**Sugars and organic acids in human blood plasma from a chronic kidney disease cohort (HILIC, negative mode)**

Plasma from adults in a US chronic kidney disease cohort was measured on an untargeted LC-MS/MS platform in a study seeking better markers of glomerular filtration rate. This hydrophilic interaction chromatography method in negative ion mode retains very polar compounds such as sugars, sugar alcohols and small organic acids.

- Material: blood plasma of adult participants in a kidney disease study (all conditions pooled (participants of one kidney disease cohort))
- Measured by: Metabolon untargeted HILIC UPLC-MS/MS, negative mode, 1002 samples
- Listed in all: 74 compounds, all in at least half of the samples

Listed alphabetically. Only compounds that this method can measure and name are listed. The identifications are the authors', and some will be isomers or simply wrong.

compound,detected_in
"2,3-Dihydroxyisovaleric acid",997/1002
2-Hydroxyadipic acid,984/1002
2-Hydroxybutyric acid or 2-Hydroxyisobutyric acid,1002/1002
2-Hydroxyphenylacetic acid,960/1002
2-Keto-3-deoxygluconic acid,928/1002
2-Oxoglutaric acid,1002/1002
3-Hydroxy-2-ethylpropionic acid,998/1002
3-Hydroxy-3-methylglutaric acid,1002/1002
3-Hydroxybutyric acid,1002/1002
3-Hydroxyisobutyric acid,978/1002
3-Methylglutaconic acid,1002/1002
5-Acetylamino-6-amino-3-methyluracil,906/1002
5-Acetylamino-6-formylamino-3-methyluracil,641/1002
Allantoin,1002/1002
Arabinose,925/1002
Arabitol or Xylitol,1002/1002
Arabonic acid or Xylonic acid,999/1002
Caffeic acid sulfate,710/1002
chiro-Inositol,711/1002
Citraconic acid or Glutaconic acid,1002/1002
Cysteic acid,891/1002
Dihydroorotic acid,570/1002
Erythritol,989/1002
Erythronic acid (tentative),1002/1002
Ethylmalonic acid,1002/1002
Fructose,1002/1002
Fumaric acid,1002/1002
Galactonic acid,683/1002
Gentisic acid,642/1002
Gluconic acid,994/1002
Glucose,1002/1002
Glucuronic acid,1002/1002
Glutaric acid,1002/1002
Glyceric acid,1002/1002
Guanidinosuccinic acid,888/1002
Guanidoacetic acid,999/1002
Gulonic acid (tentative),982/1002
Homocitrulline,999/1002
Hydantoin-5-propionic acid,986/1002
Lactic acid,1002/1002
Maleic acid,1002/1002
Mannitol or Sorbitol,1002/1002
Mannose,1002/1002
Methylsuccinic acid,1002/1002
myo-Inositol,999/1002
N-Acetylalanine,1002/1002
N-Acetylaspartic acid,974/1002
N-Acetylglutamic acid,999/1002
N-Acetylglutamine,1002/1002
N-Acetylhistidine,996/1002
N-Acetylserine,1002/1002
N-Methyltaurine,755/1002
N2-Acetyllysine,913/1002
Orotic acid,1002/1002
Orotidine,1002/1002
PI 16:0/18:1 (tentative),999/1002
PI 16:0/18:2,999/1002
PI 16:0/20:4 (tentative),997/1002
PI 18:0/18:2,1002/1002
PI 18:0/20:4,1002/1002
Pimelic acid,975/1002
Pyruvic acid,993/1002
Quinic acid,991/1002
Ribitol,974/1002
Ribonic acid,1002/1002
Salicylic acid,1002/1002
Succinic acid,1002/1002
Succinimide,986/1002
Sucrose,1002/1002
Threonic acid,1002/1002
Uracil,971/1002
Urocanic acid,998/1002
Xanthine,1002/1002
Xylose,785/1002

Central carbon metabolites, including glucose, lactate, pyruvate and the TCA cycle intermediates 2-oxoglutarate, succinate and fumarate, appear alongside polyols such as myo-inositol, erythritol and arabitol or xylitol. Guanidinosuccinic acid and N-acetylated amino acids, which are cleared by the kidneys, are also present. Caffeine breakdown products (the acetylamino-methyluracils) and sucrose point to dietary intake.